**PC 18:1_24:6**

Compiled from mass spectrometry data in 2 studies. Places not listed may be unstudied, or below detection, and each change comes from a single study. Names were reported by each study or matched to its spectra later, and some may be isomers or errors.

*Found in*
• HEK293 cells (Homo sapiens)	1 study
• PANC-1 cells (Homo sapiens)	1 study

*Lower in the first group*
• human Panc1 pancreatic ductal adenocarcinoma cells | gemcitabine-resistant vs control | 2.7× (n=3)